**Vasn – Vasorin in Rattus norvegicus [D3ZAE6]**

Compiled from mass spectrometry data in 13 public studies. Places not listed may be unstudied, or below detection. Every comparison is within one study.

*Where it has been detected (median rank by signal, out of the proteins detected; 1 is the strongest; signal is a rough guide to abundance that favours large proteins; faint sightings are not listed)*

urine — rank 170 of 1900 (1 study)
bone marrow mesenchymal stromal cells — rank 1900 of 7300 (1 study)
cardiac fibroblasts — rank 1400 of 2800 (1 study)
cochlea — rank 1400 of 2000 (1 study)
cardiomyocytes — rank 1800 of 3000 (1 study)
RCS cells — rank 2000 of 3400 (1 study)
astrocytes — rank 2600 of 3700 (1 study)
glomerulus — rank 3600 of 6200 (1 study)
heart primordium — rank 4000 of 7200 (1 study)
neurointermediate lobe of pituitary — rank 4100 of 7300 (2 studies, 3800 to 4400)
primitive heart tube — rank 4600 of 7100 (1 study)

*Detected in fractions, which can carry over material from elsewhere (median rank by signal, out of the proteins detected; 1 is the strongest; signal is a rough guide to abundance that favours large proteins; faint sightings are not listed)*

L6 myoblasts, membranes — rank 1400 of 6200 (1 study)

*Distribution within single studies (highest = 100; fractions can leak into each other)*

tumor cell spheroids 100, angiotumoroids 36, microvascular fragment spheroids 27

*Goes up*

3D spheroid culture vs 2D monolayer culture [primary cells from DMBA-induced mammary tumours of female Wistar rats, expanded in culture]: 4.9× (n=5)

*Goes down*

angiotumoroid (tumor cells plus microvascular fragments) vs tumor cell spheroid [angiotumoroids of primary rat breast tumor cells co-cultured with adipose-derived microvascular fragments in low-attachment culture vs spheroids of primary rat breast tumor cells grown in low-attachment culture]: 2.8× (n=4)
1 day of differentiation vs undifferentiated myoblasts [membrane-enriched fraction of rat L6 myoblast cell line differentiated into myotubes]: 1.4× (n=3)
3 days of differentiation vs undifferentiated myoblasts [membrane-enriched fraction of rat L6 myoblast cell line differentiated into myotubes]: 2.1× (n=3)
7-day myotubes vs undifferentiated myoblasts [membrane-enriched fraction of rat L6 myoblast cell line differentiated into myotubes]: 2× (n=3)